**Ncoa5 Nuclear receptor coactivator 5, Mus musculus (entries 1 to 160 of 320)**

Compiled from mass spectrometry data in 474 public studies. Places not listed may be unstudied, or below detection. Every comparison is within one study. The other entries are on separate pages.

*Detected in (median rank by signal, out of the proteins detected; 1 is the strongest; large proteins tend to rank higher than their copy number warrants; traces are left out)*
* rod photoreceptors  #190 of 1100 (1 study)
* primary neurons  #560 of 9200 (1 study)
* forebrain excitatory neurons  #400 of 4700 (1 study)
* induced regulatory T cells  #440 of 3800 (1 study)
* round spermatids  #570 of 6100 (2 studies, 530 to 610)
* spinal cord stem cell cultures  #530 of 4900 (1 study)
* inhibitory forebrain neurons  #500 of 3800 (1 study)
* activated CD4+ T cells  #660 of 4600 (2 studies, 500 to 830)
* cerebral microvessels  #490 of 2300 (1 study)
* naive CD4+ T cells  #690 of 4200 (2 studies, 660 to 720)
* hepatoma cells  #1000 of 8600 (1 study)
* kidney medullary cells  #760 of 4200 (1 study)
* BMA3.1A7 cells  #890 of 5500 (1 study)
* J774A.1 cells  #960 of 5900 (1 study)
* NSC-34 cells  #1000 of 6300 (1 study)
* cortical neurons (Mus musculus with West Nile virus)  #900 of 4800 (1 study)
* MH22a cells  #1100 of 6300 (1 study)
* E0771 cells  #1100 of 6000 (1 study)
* Th17 cells  #1100 of 6000 (1 study)
* lung tumor  #980 of 4400 (1 study)
* cortical neurons  #1100 of 5200 (8 studies, middle half 830 to 2300)
* orthotopic ovarian tumor  #470 of 930 (1 study)
* glomeruli  #1600 of 9700 (1 study)
* posterior presomitic mesoderm  #1400 of 7400 (1 study)
* small cell lung cancer cells  #1200 of 5700 (1 study)
* mIMCD-3 cells  #1200 of 5100 (2 studies)
* pancreatic epithelial cells  #1200 of 5400 (1 study)
* Neuro-2a cells  #1400 of 6900 (3 studies, 690 to 3200)
* blood progenitor cells  #1600 of 8300 (1 study)
* anterior presomitic mesoderm  #1500 of 7500 (1 study)
* somites  #1500 of 7500 (1 study)
* immortalized macrophages  #1300 of 4900 (1 study)
* spleen B cells  #1400 of 5900 (2 studies, 1300 to 1500)
* marginal zone B cells  #1300 of 4900 (1 study)
* splenic marginal zone B cells  #1300 of 4900 (1 study)
* testis  #1400 of 5900 (7 studies, 500 to 2500)
* activated B cells  #1700 of 7800 (2 studies, 1500 to 1800)
* alveolar type 2 cells  #1200 of 3700 (1 study)
* fibroblasts  #1500 of 6400 (2 studies, 1400 to 1700)
* neocortex  #1400 of 5100 (1 study)
* peritoneal mast cells  #1300 of 4700 (1 study)
* GT1-7 cells  #1300 of 4200 (1 study)
* neural progenitor cells  #1400 of 4600 (2 studies, 1200 to 1500)
* T cells  #1600 of 6100 (3 studies, 1300 to 3000)
* bone marrow pro/pre-B cells  #1300 of 4200 (1 study)
* neuroblastoma tumor  #1900 of 8200 (2 studies, 1700 to 2100)
* paw skin  #1700 of 6900 (2 studies, 960 to 2500)
* spermatocytes  #1700 of 7000 (1 study)
* immortalized bone marrow-derived macrophages  #1400 of 4400 (5 studies, 1200 to 1900)
* CD4+ T cells  #1800 of 7100 (7 studies, 1100 to 2100)
* cortical cultures  #1100 of 2700 (2 studies, 490 to 1700)
* thymus  #1900 of 7900 (2 studies, 1500 to 2300)
* Y1 cells  #1300 of 3400 (1 study)
* colon epithelium (Mus musculus with Citrobacter rodentium)  #1700 of 6300 (1 study)
* cortical cultures (Mus musculus with Human alphaherpesvirus 1)  #1400 of 4100 (1 study)
* dorsal root ganglion  #2000 of 7900 (3 studies, 1900 to 3300)
* cortical GFP-negative cells  #1400 of 3900 (2 studies, 1200 to 1500)
* BV-2 cells  #1700 of 6200 (3 studies, 840 to 2200)
* mast cells  #1800 of 6600 (1 study)
* podocytes  #1600 of 5500 (2 studies, 1600 to 1700)
* CLU177 cells  #1400 of 4100 (1 study)
* dentate gyrus granule cell layer  #1400 of 3700 (1 study)
* MIN6 cells  #2000 of 8300 (1 study)
* blood basophils  #1400 of 3700 (1 study)
* CD8+ T cells  #1800 of 6600 (13 studies, middle half 1500 to 2000)
* leukemia stem cells  #1800 of 6100 (2 studies, 1600 to 1900)
* EpH4 cells  #970 of 1800 (1 study)
* IMG microglial cells  #2000 of 7700 (2 studies, 1900 to 2100)
* ovary  #1900 of 6900 (2 studies, 1800 to 2000)
* cortical astrocytes  #1900 of 6500 (1 study)
* neural stem cells  #1500 of 4000 (3 studies, 1300 to 1800)
* kidney glomerulus  #2200 of 8800 (1 study)
* hepatocytes  #2000 of 7100 (2 studies, 1700 to 2200)
* B16-F10 cells  #2000 of 7400 (1 study)
* NIH-3T3 cells  #1600 of 4900 (7 studies, 1300 to 2600)
* retina  #1600 of 4400 (11 studies, middle half 1200 to 1800)
* naive CD8+ T cells  #1600 of 4700 (2 studies, 1400 to 1800)
* neural retina  #1900 of 6200 (2 studies, 1600 to 2200)
* tail tendon  #1200 of 2300 (1 study)
* glomerular endothelial cells  #1500 of 4000 (1 study)
* peritoneal exudate cells  #1700 of 4700 (1 study)
* glomerulus  #1900 of 6200 (4 studies, 1400 to 2200)
* mesangial cells  #1400 of 3500 (1 study)
* spinal cord macrophages  #2200 of 8400 (1 study)
* Th2 cells  #2100 of 7200 (2 studies, 1900 to 2200)
* N9 microglia  #2000 of 6300 (1 study)
* head  #1900 of 5800 (1 study)
* cardiac outflow tract  #2000 of 6200 (1 study)
* cerebellum  #1900 of 5700 (8 studies, middle half 1600 to 2000)
* CGR8 cells  #1900 of 6000 (1 study)
* intestinal epithelial cells  #2100 of 7300 (1 study)
* microglia  #2000 of 6100 (8 studies, middle half 1600 to 2800)
* MutuDC cells  #2000 of 6400 (1 study)
* primary myoblasts  #1800 of 5000 (2 studies, 1100 to 2500)
* spleen T cells  #1500 of 3300 (1 study)
* retinal progenitor cells  #1800 of 4700 (1 study)
* cytotoxic T cells  #2100 of 6600 (5 studies, 1800 to 2400)
* brain endothelial cells  #1900 of 5500 (3 studies, 1700 to 2300)
* embryo head  #2200 of 7400 (1 study)
* lineage-negative bone marrow cells  #1700 of 4000 (1 study)
* embryonic fibroblasts  #2000 of 5500 (19 studies, middle half 1700 to 2400)
* sciatic nerve  #2300 of 7000 (3 studies, 1400 to 3200)
* blastocyst  #1900 of 5200 (2 studies, 1400 to 2400)
* iKras PDAC cells  #2000 of 5100 (1 study)
* cerebral cortex  #2200 of 6300 (11 studies, middle half 2000 to 2500)
* lymph node T cells  #2300 of 7000 (1 study)
* Ba/F3 cells  #2000 of 4900 (3 studies, 1900 to 2900)
* tenocytes  #2200 of 6200 (1 study)
* Hepa 1-6 cells  #2200 of 6100 (2 studies, 1800 to 2600)
* intestinal organoids  #2100 of 5300 (2 studies, 2000 to 2100)
* mini-oocytes  #2200 of 6000 (1 study)
* lung tumor-derived cells  #1200 of 1800 (1 study)
* cancer-associated fibroblasts  #2100 of 5500 (1 study)
* splenic red pulp macrophages  #2300 of 6400 (1 study)
* colon epithelial cells  #2400 of 6800 (3 studies, 2300 to 2400)
* AML cells  #2200 of 5600 (1 study)
* nucleus pulposus  #1900 of 4300 (1 study)
* pancreatic islets  #2500 of 7200 (4 studies, 2200 to 3100)
* ML-1 cells  #2500 of 7000 (1 study)
* muscle stem cells  #2300 of 5900 (2 studies)
* colon  #2700 of 8200 (4 studies, 2200 to 3600)
* bEnd.3 cells  #2200 of 5600 (1 study)
* thoracic aorta  #2700 of 7900 (1 study)
* hippocampal CA pyramidal cell layer  #1800 of 3800 (1 study)
* spermatogonia  #2600 of 7300 (1 study)
* spleen  #2600 of 7500 (9 studies, middle half 2200 to 2700)
* hematopoietic progenitor cells  #2500 of 6600 (1 study)
* spinal cord neural stem cells  #2200 of 5400 (1 study)
* liver sinusoidal endothelial cells  #2500 of 6500 (1 study)
* bone marrow-derived macrophages  #2400 of 6300 (6 studies, 2100 to 3300)
* thalamus  #2900 of 8800 (1 study)
* AML12 cells  #2400 of 5800 (2 studies, 2300 to 2400)
* activated splenocytes  #2200 of 5000 (1 study)
* peritoneal macrophages  #2600 of 6800 (1 study)
* MEF cells  #2200 of 5100 (1 study)
* RAW264.7 cells  #2200 of 5100 (4 studies, 1600 to 3000)
* pancreatic cancer organoids  #2300 of 5100 (1 study)
* hippocampal neurons  #2700 of 7300 (2 studies, 2600 to 2800)
* preMegE bone marrow progenitors  #2100 of 4200 (1 study)
* brain  #2400 of 5900 (27 studies, middle half 1900 to 3100)
* Pfa1 cells  #2000 of 4100 (1 study)
* small intestine epithelium  #2200 of 4900 (1 study)
* fetal liver HSPCs  #2000 of 3800 (1 study)
* aorta  #2300 of 4800 (1 study)
* frontal cortex  #2400 of 5400 (2 studies, 1200 to 3600)
* forebrain  #2900 of 7600 (1 study)
* intestinal crypts  #2100 of 4100 (1 study)
* liver-recruited macrophages  #2300 of 4600 (1 study)
* embryonic stem cells  #2400 of 5200 (19 studies, middle half 2200 to 2700)
* calvarial osteoblasts  #2300 of 4800 (1 study)
* liver endothelial cells  #2100 of 4100 (1 study)
* hippocampus  #2400 of 5100 (22 studies, middle half 1900 to 2900)
* preCFU-E bone marrow progenitors  #2200 of 4400 (1 study)
* LM3 cells  #2600 of 5800 (1 study)
* bone marrow inflammatory monocytes  #2800 of 6700 (1 study)
* mammary tumor cells  #1800 of 2700 (1 study)
* striatum  #2800 of 6100 (6 studies, 2200 to 4100)
* lung  #2800 of 6300 (13 studies, middle half 2500 to 3600)
* cortico-hippocampal neurons  #2200 of 4000 (1 study)
* macrophages  #2600 of 5500 (2 studies, 2300 to 3000)